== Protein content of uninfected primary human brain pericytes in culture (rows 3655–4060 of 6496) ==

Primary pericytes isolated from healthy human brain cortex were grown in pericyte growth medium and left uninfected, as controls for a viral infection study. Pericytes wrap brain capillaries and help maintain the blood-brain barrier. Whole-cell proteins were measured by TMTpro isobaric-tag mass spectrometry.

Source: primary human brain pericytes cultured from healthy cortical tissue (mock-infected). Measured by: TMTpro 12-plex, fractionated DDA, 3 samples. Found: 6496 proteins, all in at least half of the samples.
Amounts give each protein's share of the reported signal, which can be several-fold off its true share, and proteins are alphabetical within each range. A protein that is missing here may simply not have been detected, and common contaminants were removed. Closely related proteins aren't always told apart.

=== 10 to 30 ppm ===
gene,name
AAGAB,Alpha- and gamma-adaptin-binding protein p34
AARSD1,Alanyl-tRNA editing protein Aarsd1
ABCA6,ATP-binding cassette sub-family A member 6
ABI2,Abl interactor 2
ACACB,Acetyl-CoA carboxylase 2
ACAD11,Acyl-CoA dehydrogenase family member 11
ACBD6,Acyl-CoA-binding domain-containing protein 6
AGO2,Protein argonaute-2
AGPAT2,1-acyl-sn-glycerol-3-phosphate acyltransferase beta
ANAPC2,Anaphase-promoting complex subunit 2
ANAPC5,Anaphase-promoting complex subunit 5
ANKMY2,Ankyrin repeat and MYND domain-containing protein 2
ANKRD17,Ankyrin repeat domain-containing protein 17
APPL2,DCC-interacting protein 13-beta
ARHGEF10,Rho guanine nucleotide exchange factor 10
ARHGEF40,Rho guanine nucleotide exchange factor 40
ARL8A,ADP-ribosylation factor-like protein 8A
ARMC1,Armadillo repeat-containing protein 1
ASAP2,"Arf-GAP with SH3 domain, ANK repeat and PH domain-containing protein 2"
ATE1,Arginyl-tRNA--protein transferase 1
ATP5MF,"ATP synthase F(0) complex subunit f, mitochondrial"
ATP5MK,"ATP synthase F(0) complex subunit k, mitochondrial"
ATP6AP2,Renin receptor
ATP7A,Copper-transporting ATPase 1
AVEN,Cell death regulator Aven
AXL,Tyrosine-protein kinase receptor UFO
BANF1,Barrier-to-autointegration factor
BAX,Apoptosis regulator BAX
BID,BH3-interacting domain death agonist
BOLA3,BolA-like protein 3
BPHL,Serine hydrolase BPHL
BRAT1,Integrator complex assembly factor BRAT1
BRCC3,Lys-63-specific deubiquitinase BRCC36
BRD8,Bromodomain-containing protein 8
BRI3BP,BRI3-binding protein
BTAF1,TATA-binding protein-associated factor 172
C11orf98,Uncharacterized protein C11orf98
C1GALT1,Glycoprotein-N-acetylgalactosamine 3-beta-galactosyltransferase 1
C1QTNF1,Complement C1q tumor necrosis factor-related protein 1
CALCOCO2,Calcium-binding and coiled-coil domain-containing protein 2
CAMK1,Calcium/calmodulin-dependent protein kinase type 1
CAP2,Adenylyl cyclase-associated protein 2
CBR4,3-oxoacyl-[acyl-carrier-protein] reductase
CCDC43,Coiled-coil domain-containing protein 43
CCM2,Cerebral cavernous malformations 2 protein
CCNK,Cyclin-K
CCNYL1,Cyclin-Y-like protein 1
CCPG1,Cell cycle progression protein 1
CD276,CD276 antigen
CD2BP2,CD2 antigen cytoplasmic tail-binding protein 2
CD58,Lymphocyte function-associated antigen 3
CDK4,Cyclin-dependent kinase 4
CDK5RAP2,CDK5 regulatory subunit-associated protein 2
CDK9,Cyclin-dependent kinase 9
CEP170B,Centrosomal protein of 170 kDa protein B
CEP250,Centrosome-associated protein CEP250
CEPT1,Choline/ethanolaminephosphotransferase 1
CGGBP1,CGG triplet repeat-binding protein 1
CHD1,Chromodomain-helicase-DNA-binding protein 1
CHD2,Chromodomain-helicase-DNA-binding protein 2
CHLSN,Protein cholesin
CHMP7,Charged multivesicular body protein 7
CMC1,COX assembly mitochondrial protein homolog
CNOT3,CCR4-NOT transcription complex subunit 3
CNRIP1,CB1 cannabinoid receptor-interacting protein 1
COL4A1,Collagen alpha-1(IV) chain
CORO2B,Coronin-2B
COX15,Heme A synthase COX15
COX7C,"Cytochrome c oxidase subunit 7C, mitochondrial"
CPNE7,Copine-7
CSTF2T,Cleavage stimulation factor subunit 2 tau variant
CTDP1,RNA polymerase II subunit A C-terminal domain phosphatase
CTPS2,CTP synthase 2
CUTC,Copper homeostasis protein cutC homolog
CYP4X1,Cytochrome P450 4X1
DCAF6,DDB1- and CUL4-associated factor 6
DCLK3,Serine/threonine-protein kinase DCLK3
DCTD,Deoxycytidylate deaminase
DCTN5,Dynactin subunit 5
DDAH1,"N(G),N(G)-dimethylarginine dimethylaminohydrolase 1"
DDI2,Protein DDI1 homolog 2
DDX19A,ATP-dependent RNA helicase DDX19A
DEGS1,Sphingolipid delta(4)-desaturase DES1
DERL1,Derlin-1
DGUOK,"Deoxyguanosine kinase, mitochondrial"
DHX37,Probable ATP-dependent RNA helicase DHX37
DIS3L2,DIS3-like exonuclease 2
DMAC2L,"ATP synthase subunit s, mitochondrial"
DNAAF10,Dynein axonemal assembly factor 10
DPAGT1,UDP-N-acetylglucosamine--dolichyl-phosphate N-acetylglucosaminephosphotransferase
DPF2,Zinc finger protein ubi-d4
DPH5,Diphthine methyl ester synthase
DRAP1,Dr1-associated corepressor
EEF2K,Eukaryotic elongation factor 2 kinase
EFR3A,Protein EFR3 homolog A
EIPR1,EARP and GARP complex-interacting protein 1
EMC3,ER membrane protein complex subunit 3
EPHA2,Ephrin type-A receptor 2
EPHA4,Ephrin type-A receptor 4
EPN2,Epsin-2
EXT2,Exostosin-2
F11R,Junctional adhesion molecule A
FADS1,Acyl-CoA (8-3)-desaturase
FADS3,Fatty acid desaturase 3
FAM111A,Serine protease FAM111A
FAM177A1,Protein FAM177A1
FAM210B,"Protein FAM210B, mitochondrial"
FAM83H,Protein FAM83H
FAM91A1,Protein FAM91A1
FASTKD2,"FAST kinase domain-containing protein 2, mitochondrial"
FASTKD5,"FAST kinase domain-containing protein 5, mitochondrial"
FAT1,Protocadherin Fat 1
FBXO7,F-box only protein 7
FDFT1,Squalene synthase
FGF2,Fibroblast growth factor 2
FIBP,Acidic fibroblast growth factor intracellular-binding protein
FLVCR2,Choline/ethanolamine transporter FLVCR2
FMNL1,Formin-like protein 1
FOXP1,Forkhead box protein P1
FRYL,Protein furry homolog-like
FYTTD1,UAP56-interacting factor
GALT,Galactose-1-phosphate uridylyltransferase
GATD1,Glutamine amidotransferase-like class 1 domain-containing protein 1
GBP4,Guanylate-binding protein 4
GCAT,"2-amino-3-ketobutyrate coenzyme A ligase, mitochondrial"
GGA3,ADP-ribosylation factor-binding protein GGA3
GLIPR1,Glioma pathogenesis-related protein 1
GNPNAT1,Glucosamine 6-phosphate N-acetyltransferase
GOLGA7,Golgin subfamily A member 7
GORASP1,Golgi reassembly-stacking protein 1
GPATCH4,G patch domain-containing protein 4
GSDMD,Gasdermin-D
GSTM2,Glutathione S-transferase Mu 2
GSTT1,Glutathione S-transferase theta-1
GTF3C5,General transcription factor 3C polypeptide 5
GTPBP10,GTP-binding protein 10
GUF1,"Translation factor GUF1, mitochondrial"
H1-1,Histone H1.1
H2BC26,Histone H2B type 3-B
HABP4,Intracellular hyaluronan-binding protein 4
HDAC6,Protein deacetylase HDAC6
HEATR3,HEAT repeat-containing protein 3
HERC5,E3 ISG15--protein ligase HERC5
HMGN3,High mobility group nucleosome-binding domain-containing protein 3
HS1BP3,HCLS1-binding protein 3
HSDL1,Inactive hydroxysteroid dehydrogenase-like protein 1
HSPA4L,Heat shock 70 kDa protein 4L
HTRA2,"Serine protease HTRA2, mitochondrial"
HTT,Huntingtin
IBA57,"Iron-sulfur cluster assembly factor IBA57, mitochondrial"
IFT81,Intraflagellar transport protein 81 homolog
IMP3,U3 small nucleolar ribonucleoprotein protein IMP3
IMPDH1,Inosine-5'-monophosphate dehydrogenase 1
INTS11,Integrator complex subunit 11
INTS12,Integrator complex subunit 12
IQGAP2,Ras GTPase-activating-like protein IQGAP2
IRF2BP1,Interferon regulatory factor 2-binding protein 1
IRF2BP2,Interferon regulatory factor 2-binding protein 2
IRF3,Interferon regulatory factor 3
ITPRIP,"Inositol 1,4,5-trisphosphate receptor-interacting protein"
KCMF1,E3 ubiquitin-protein ligase KCMF1
KRAS,GTPase KRas
LARP4,La-related protein 4
LCMT1,Leucine carboxyl methyltransferase 1
LDLR,Low-density lipoprotein receptor
LMBRD1,Lysosomal cobalamin transport escort protein LMBD1
LPIN1,Phosphatidate phosphatase LPIN1
LRRC41,Leucine-rich repeat-containing protein 41
LRRC8A,Volume-regulated anion channel subunit LRRC8A
LRRC8D,Volume-regulated anion channel subunit LRRC8D
LTBP2,Latent-transforming growth factor beta-binding protein 2
LUC7L,Putative RNA-binding protein Luc7-like 1
LYPD3,Ly6/PLAUR domain-containing protein 3
MAGED1,Melanoma-associated antigen D1
MAK16,Protein MAK16 homolog
MAN1A2,"Mannosyl-oligosaccharide 1,2-alpha-mannosidase IB"
MANEA,"Glycoprotein endo-alpha-1,2-mannosidase"
MAP1A,Microtubule-associated protein 1A
MAP3K7,Mitogen-activated protein kinase kinase kinase 7
MAP7D3,MAP7 domain-containing protein 3
MAPK4,Mitogen-activated protein kinase 4
MAPRE2,Microtubule-associated protein RP/EB family member 2
MARCHF5,E3 ubiquitin-protein ligase MARCHF5
MCUR1,Mitochondrial calcium uniporter regulator 1
MEAK7,MTOR-associated protein MEAK7
METTL14,N(6)-adenosine-methyltransferase non-catalytic subunit METTL14
MICU2,"Calcium uptake protein 2, mitochondrial"
MIDEAS,Mitotic deacetylase-associated SANT domain protein
MIEF1,Mitochondrial ribosome and complex I assembly factor AltMIEF1
MIEN1,Migration and invasion enhancer 1
MLLT1,Protein ENL
MLYCD,"Malonyl-CoA decarboxylase, mitochondrial"
MNAT1,CDK-activating kinase assembly factor MAT1
MOCOS,Molybdenum cofactor sulfurase
MOXD1,DBH-like monooxygenase protein 1
MRPL32,Large ribosomal subunit protein bL32m
MRPL52,Large ribosomal subunit protein mL52
MRPS18C,Small ribosomal subunit protein bS18m
MRTFB,Myocardin-related transcription factor B
MSH3,DNA mismatch repair protein Msh3
MSLN,Mesothelin
MSTO1,Protein misato homolog 1
MT-ATP8,ATP synthase F(0) complex subunit 8
MTCH1,Mitochondrial carrier homolog 1
MTG1,Mitochondrial ribosome-associated GTPase 1
MYD88,Myeloid differentiation primary response protein MyD88
MYLK,"Myosin light chain kinase, smooth muscle"
NAA16,"N-alpha-acetyltransferase 16, NatA auxiliary subunit"
NARS2,Asparaginyl-tRNA synthetase
NAT14,Probable N-acetyltransferase 14
NCAPG,Condensin complex subunit 3
NCAPH,Condensin complex subunit 2
NCK1,SH2/SH3 adapter protein NCK1
NCKIPSD,NCK-interacting protein with SH3 domain
NDUFA5,NADH dehydrogenase [ubiquinone] 1 alpha subcomplex subunit 5
NDUFAF3,NADH dehydrogenase [ubiquinone] 1 alpha subcomplex assembly factor 3
NDUFB8,"NADH dehydrogenase [ubiquinone] 1 beta subcomplex subunit 8, mitochondrial"
NELFA,Negative elongation factor A
NF1,Neurofibromin
NFIA,Nuclear factor 1 A-type
NGDN,Neuroguidin
NHP2,H/ACA ribonucleoprotein complex subunit 2
NME4,"Nucleoside diphosphate kinase, mitochondrial"
NOL7,U3 small nucleolar RNA-associated protein NOL7
NOL8,Nucleolar protein 8
NQO2,Ribosyldihydronicotinamide dehydrogenase [quinone]
NSMCE3,Non-structural maintenance of chromosomes element 3 homolog
NSUN4,5-cytosine rRNA methyltransferase NSUN4
NUDT2,Bis(5'-nucleosyl)-tetraphosphatase [asymmetrical]
NUDT4,Diphosphoinositol polyphosphate phosphohydrolase 2
NUP35,Nucleoporin NUP35
NUSAP1,Nucleolar and spindle-associated protein 1
OSBPL5,Oxysterol-binding protein-related protein 5
OXSM,"3-oxoacyl-[acyl-carrier-protein] synthase, mitochondrial"
PABPC3,Polyadenylate-binding protein 3
PAIP2,Polyadenylate-binding protein-interacting protein 2
PALS1,Protein PALS1
PEX3,Peroxisomal biogenesis factor 3
PFDN4,Prefoldin subunit 4
PFDN5,Prefoldin subunit 5
PFDN6,Prefoldin subunit 6
PGM2L1,"Glucose 1,6-bisphosphate synthase"
PHLDA1,Pleckstrin homology-like domain family A member 1
PHRF1,PHD and RING finger domain-containing protein 1
PIGO,"GPI ethanolamine phosphate transferase 3, catalytic subunit"
PIH1D1,PIH1 domain-containing protein 1
PIP4K2A,Phosphatidylinositol 5-phosphate 4-kinase type-2 alpha
PLXNA1,Plexin-A1
PLXNA2,Plexin-A2
POGLUT3,Protein O-glucosyltransferase 3
POLR1B,DNA-directed RNA polymerase I subunit RPA2
POLR2G,DNA-directed RNA polymerase II subunit RPB7
POLR3B,DNA-directed RNA polymerase III subunit RPC2
PPIE,Peptidyl-prolyl cis-trans isomerase E
PPM1B,Protein phosphatase 1B
PPP2CB,Serine/threonine-protein phosphatase 2A catalytic subunit beta isoform
PPP2R1B,Serine/threonine-protein phosphatase 2A 65 kDa regulatory subunit A beta isoform
PPP2R5A,Serine/threonine-protein phosphatase 2A 56 kDa regulatory subunit alpha isoform
PRRC2B,Protein PRRC2B
PTPN2,Tyrosine-protein phosphatase non-receptor type 2
PTPN9,Tyrosine-protein phosphatase non-receptor type 9
PTPRM,Receptor-type tyrosine-protein phosphatase mu
PUDP,Pseudouridine-5'-phosphatase
PYCR3,Pyrroline-5-carboxylate reductase 3
QNG1,Queuosine 5'-phosphate N-glycosylase/hydrolase
QRSL1,"Glutamyl-tRNA(Gln) amidotransferase subunit A, mitochondrial"
RAB4B,Ras-related protein Rab-4B
RABEP2,Rab GTPase-binding effector protein 2
RACGAP1,Rac GTPase-activating protein 1
RALGAPB,Ral GTPase-activating protein subunit beta
RAP2B,Ras-related protein Rap-2b
RB1,Retinoblastoma-associated protein
RBFOX2,RNA binding protein fox-1 homolog 2
RBM33,RNA-binding protein 33
RBM42,RNA-binding protein 42
RBM6,RNA-binding protein 6
RBPJ,Recombining binding protein suppressor of hairless
REEP3,Receptor expression-enhancing protein 3
REPS2,RalBP1-associated Eps domain-containing protein 2
RHBDF1,Inactive rhomboid protein 1
RHOB,Rho-related GTP-binding protein RhoB
RIN1,Ras and Rab interactor 1
RMND1,Required for meiotic nuclear division protein 1 homolog
RPE,Ribulose-phosphate 3-epimerase
RPP40,Ribonuclease P protein subunit p40
RPS6KA1,Ribosomal protein S6 kinase alpha-1
RPS6KA4,Ribosomal protein S6 kinase alpha-4
RRAGA,Ras-related GTP-binding protein A
RRM2,Ribonucleoside-diphosphate reductase subunit M2
RRM2B,Ribonucleoside-diphosphate reductase subunit M2 B
RRP15,RRP15-like protein
RRP8,Ribosomal RNA-processing protein 8
RSRC2,Arginine/serine-rich coiled-coil protein 2
SAMD4B,Protein Smaug homolog 2
SCAF11,Protein SCAF11
SCAF4,SR-related and CTD-associated factor 4
SCARB1,Scavenger receptor class B member 1
SCD,Stearoyl-CoA desaturase
SETD7,Histone-lysine N-methyltransferase SETD7
SETDB1,Histone-lysine N-methyltransferase SETDB1
SF3B5,Splicing factor 3B subunit 5
SH3BP1,SH3 domain-binding protein 1
SHTN1,Shootin-1
SIGMAR1,Sigma non-opioid intracellular receptor 1
SIRPA,Tyrosine-protein phosphatase non-receptor type substrate 1
SIRT3,"NAD-dependent protein deacetylase sirtuin-3, mitochondrial"
SLAIN2,SLAIN motif-containing protein 2
SLC27A1,Long-chain fatty acid transport protein 1
SLC35D1,Nucleotide sugar transporter SLC35D1
SMAP1,Stromal membrane-associated protein 1
SMAP2,Stromal membrane-associated protein 2
SMARCAD1,SWI/SNF-related matrix-associated actin-dependent regulator of chromatin subfamily A containing DEAD/H box 1
SMNDC1,Survival of motor neuron-related-splicing factor 30
SMPD1,Sphingomyelin phosphodiesterase
SMYD5,Protein-lysine N-trimethyltransferase SMYD5
SNUPN,Snurportin-1
SNX15,Sorting nexin-15
SNX18,Sorting nexin-18
SOAT1,Sterol O-acyltransferase 1
SP110,Sp110 nuclear body protein
SPAST,Spastin
SPEN,Msx2-interacting protein
SPG7,Mitochondrial inner membrane m-AAA protease component paraplegin
SRA1,Steroid receptor RNA activator 1
SRBD1,S1 RNA-binding domain-containing protein 1
SRGAP1,SLIT-ROBO Rho GTPase-activating protein 1
SRPK2,SRSF protein kinase 2
STARD13,StAR-related lipid transfer protein 13
STARD3NL,STARD3 N-terminal-like protein
STK11IP,Serine/threonine-protein kinase 11-interacting protein
STXBP2,Syntaxin-binding protein 2
SUGP1,SURP and G-patch domain-containing protein 1
SUMO3,Small ubiquitin-related modifier 3
SUMO4,Small ubiquitin-related modifier 4
TAF6,Transcription initiation factor TFIID subunit 6
TANC1,Protein TANC1
TAOK1,Serine/threonine-protein kinase TAO1
TAOK3,Serine/threonine-protein kinase TAO3
TBC1D2B,TBC1 domain family member 2B
TBC1D30,TBC1 domain family member 30
TERF2IP,Telomeric repeat-binding factor 2-interacting protein 1
TEX10,Testis-expressed protein 10
TEX2,Testis-expressed protein 2
TFB2M,"Dimethyladenosine transferase 2, mitochondrial"
TGFB1,Transforming growth factor beta-1 proprotein
TGOLN2,Trans-Golgi network integral membrane protein 2
THADA,tRNA (32-2'-O)-methyltransferase regulator THADA
THNSL1,Threonine synthase-like 1
TIMM17B,Mitochondrial import inner membrane translocase subunit Tim17-B
TIMM22,Mitochondrial import inner membrane translocase subunit Tim22
TJAP1,Tight junction-associated protein 1
TMEM179B,Transmembrane protein 179B
TMEM30A,Cell cycle control protein 50A
TMEM97,Sigma intracellular receptor 2
TNFAIP8,Tumor necrosis factor alpha-induced protein 8
TNS1,Tensin-1
TOM1L2,TOM1-like protein 2
TOX4,TOX high mobility group box family member 4
TP53RK,EKC/KEOPS complex subunit TP53RK
TPBG,Trophoblast glycoprotein
TPRG1L,Tumor protein p63-regulated gene 1-like protein
TRAPPC1,Trafficking protein particle complex subunit 1
TRAPPC10,Trafficking protein particle complex subunit 10
TRAPPC4,Trafficking protein particle complex subunit 4
TRAPPC6B,Trafficking protein particle complex subunit 6B
TRIM32,E3 ubiquitin-protein ligase TRIM32
TRIM4,E3 ubiquitin-protein ligase TRIM4
TRIM47,E3 ubiquitin-protein ligase TRIM47
TRRAP,Transformation/transcription domain-associated protein
TSC2,Tuberin
TSC22D4,TSC22 domain family protein 4
TSPAN3,Tetraspanin-3
TTC4,Tetratricopeptide repeat protein 4
TTC9C,Tetratricopeptide repeat protein 9C
TUBA1A,Tubulin alpha-1A chain
TVP23C,Golgi apparatus membrane protein TVP23 homolog C
UBAP2,Ubiquitin-associated protein 2
UBE2A,Ubiquitin-conjugating enzyme E2 A
UBE2E1,Ubiquitin-conjugating enzyme E2 E1
UBQLN1,Ubiquilin-1
UBQLN2,Ubiquilin-2
UBQLN4,Ubiquilin-4
UBR7,Putative E3 ubiquitin-protein ligase UBR7
UHRF2,E3 ubiquitin-protein ligase UHRF2
UQCRH,"Cytochrome b-c1 complex subunit 6, mitochondrial"
USP11,Ubiquitin carboxyl-terminal hydrolase 11
USP19,Ubiquitin carboxyl-terminal hydrolase 19
USP4,Ubiquitin carboxyl-terminal hydrolase 4
USP8,Ubiquitin carboxyl-terminal hydrolase 8
UTP3,Something about silencing protein 10
UTP6,U3 small nucleolar RNA-associated protein 6 homolog
VAV2,Guanine nucleotide exchange factor VAV2
VMA12,Vacuolar ATPase assembly protein VMA12
VPS39,Vam6/Vps39-like protein
VPS51,Vacuolar protein sorting-associated protein 51 homolog
VPS53,Vacuolar protein sorting-associated protein 53 homolog
VSIR,V-type immunoglobulin domain-containing suppressor of T-cell activation
WDR13,WD repeat-containing protein 13
WDR6,tRNA (34-2'-O)-methyltransferase regulator WDR6
XPO4,Exportin-4
ZC3H11A,Zinc finger CCCH domain-containing protein 11A
ZC3H7B,Zinc finger CCCH domain-containing protein 7B
ZFPL1,Zinc finger protein-like 1
ZMYM4,Zinc finger MYM-type protein 4
ZNF148,Zinc finger protein 148
ZNF836,Zinc finger protein 836